Escherichia coli rplM, Large ribosomal subunit protein uL13 [P0AA10]

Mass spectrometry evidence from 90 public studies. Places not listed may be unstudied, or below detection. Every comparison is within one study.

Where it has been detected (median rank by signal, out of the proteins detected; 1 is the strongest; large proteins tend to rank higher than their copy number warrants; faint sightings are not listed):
- cultured cells (Escherichia coli with Escherichia virus T7)  #25 of 2700 (1 study)
- cultured cells (Escherichia coli with Escherichia phage hildybeyeler)  #30 of 2400 (1 study)
- cultured cells (Escherichia coli with Eggerthella lenta)  #46 of 1300 (1 study)
- biofilm  #70 of 2100 (2 studies, 52 to 89)
- cultured cells  #74 of 1600 (72 studies, middle half 51 to 140)
- cultured cells (Escherichia coli with Piromyces finnis)  #120 of 1600 (1 study)
- adhered cells  #120 of 1000 (1 study)
- SNU-C5 cells (Homo sapiens with Escherichia coli)  #3800 of 9100 (1 study)

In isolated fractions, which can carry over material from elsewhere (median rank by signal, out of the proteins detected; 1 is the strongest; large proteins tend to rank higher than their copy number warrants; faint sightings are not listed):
- cultured cells, 40S particles  #9 of 1000 (1 study)
- cultured cells, 50S ribosomal particles  #11 of 860 (1 study)
- cultured cells, 50S ribosomal subunits  #9 of 560 (1 study)
- cultured cells, soluble high molecular weight fraction  #36 of 1800 (1 study)
- cultured cells, membrane vesicles, gradient fraction 6  #47 of 2000 (1 study)
- cultured cells, membrane vesicles, gradient fraction 11  #47 of 1900 (1 study)
- cultured cells, membrane vesicles, gradient fraction 7  #50 of 2000 (1 study)
- cultured cells, ribosomes  #25 of 460 (2 studies, 21 to 29)
- cultured cells, membrane vesicles, gradient fraction 8  #52 of 2000 (1 study)
- cultured cells, membrane vesicles, gradient fraction 10  #41 of 1100 (1 study)
- cultured cells, membrane vesicles  #49 of 1500 (1 study)
- cultured cells, membrane vesicles, gradient fraction 5  #62 of 2000 (1 study)
- cultured cells, insoluble fraction  #61 of 1900 (3 studies, 22 to 75)
- cultured cells, protein aggregates  #72 of 2400 (1 study)
- cultured cells, soluble fraction  #74 of 2100 (1 study)
- cultured cells, extracellular vesicles  #43 of 660 (2 studies, 29 to 57)
- cultured cells, membrane vesicles, gradient fraction 4  #85 of 2000 (1 study)
- cultured cells, membranes  #86 of 1600 (2 studies, 67 to 100)
- cultured cells, OOPS interphase  #74 of 1100 (1 study)
- cultured cells, 30S ribosomal particles  #74 of 1000 (1 study)
- cultured cells, membrane vesicles, gradient fraction 3  #110 of 1600 (1 study)
- cultured cells, inclusion bodies  #97 of 1100 (1 study)
- cultured cells, Tris/SDS-soluble fraction  #110 of 650 (1 study)
- colony biofilm, outer membrane and extracellular matrix  #150 of 610 (1 study)
- cultured cells, Tris-soluble fraction  #230 of 830 (1 study)
- cultured cells, Tris/Triton X-100-soluble fraction  #240 of 820 (1 study)

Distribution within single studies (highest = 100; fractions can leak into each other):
- fractions of cultured cells: Tris/SDS-soluble fraction 100, Tris/Triton X-100-soluble fraction 50, Tris-soluble fraction 31

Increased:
- recA deletion vs wild type, both treated with ciprofloxacin, in Escherichia coli ATCC 25922 cultures in LB medium: 1.6x (n=6)
- corramycin (0.125x MIC) vs DMSO, in Escherichia coli ATCC 25922 cells grown in LB to early stationary phase: 1.8x (n=4)
- EPEC-0 infection (2 h) vs uninfected, in human SNU-C5 colorectal cancer cells: 8.9x (n=2)
- EPEC-1 infection (2 h) vs uninfected, in human SNU-C5 colorectal cancer cells: 46x (n=2)
- EPEC-2 infection (2 h) vs uninfected, in human SNU-C5 colorectal cancer cells: 37x (n=2)
- EPEC-1 TirAA infection (2 h) vs uninfected, in human SNU-C5 colorectal cancer cells: 54x (n=2)

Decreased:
- periplasmic hGH production (DsbA signal peptide) vs empty vector, in Escherichia coli W3110 Δrha cells carrying a rhamnose-inducible expression vector, grown in LB: 1.6x (n=3)
- 20S particles vs 30S particles, both in rneΔMTS strain, in 20S particles from sucrose gradients of Escherichia coli K-12 cells vs 30S ribosomal particles from sucrose gradients of Escherichia coli K-12 cells: 6.7x (n=3)
- 40S particles vs 50S particles, both in rneΔMTS strain, in 40S particles from sucrose gradients of Escherichia coli K-12 cells vs 50S ribosomal particles from sucrose gradients of Escherichia coli K-12 cells: 2.3x (n=4)
- early stationary phase vs exponential phase, in Escherichia coli K-12 DH5α cells grown in M9LB medium: 1.5x (n=3)
- exponential phase vs lag phase, in OOPS interphase (protein-RNA adducts) from UV-cross-linked Escherichia coli K-12 DH5α cells grown in M9LB medium: 1.4x (n=3)
- early stationary phase vs exponential phase, in OOPS interphase (protein-RNA adducts) from UV-cross-linked Escherichia coli K-12 DH5α cells grown in M9LB medium: 1.5x (n=3)
- evolved K4Me1 vs K4e parental strain, during mevalonate production, in engineered formatotrophic Escherichia coli K4 strains carrying the mevalonate pathway plasmid: 1.7x (n=4)
- evolved K4Me2 vs K4e parental strain, during mevalonate production, in engineered formatotrophic Escherichia coli K4 strains carrying the mevalonate pathway plasmid: 1.5x (n=4)
- K4M* strain vs K4e parental strain, in engineered formatotrophic Escherichia coli K4 strains: 1.8x (n=3)
- evolved K4Me1 vs K4e parental strain, in engineered formatotrophic Escherichia coli K4 strains: 1.5x (n=3)
- evolved K4Me2 vs K4e parental strain, in engineered formatotrophic Escherichia coli K4 strains: 1.9x (n=3)

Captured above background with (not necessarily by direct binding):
- Resc4 pull-down vs column without bait, in soluble lysate of Escherichia coli on Ni-NTA columns: 6.1x (n=2)
- DXPS-ABP 1 adduct pull-down vs biotin control, in pull-downs from Escherichia coli MG1655 lysate with immobilized DXPS-ABP 1 adducts: 4.2x (n=3, technical repeats)

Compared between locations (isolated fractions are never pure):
- Tris/Triton X-100-soluble fraction vs Tris-soluble fraction, in Escherichia coli K-12 MG1655 cells grown in LB to early stationary phase: 2.4x higher (n=3)
- Tris/SDS-soluble fraction vs Tris-soluble fraction, in Escherichia coli K-12 MG1655 cells grown in LB to early stationary phase: 3.2x higher (n=3)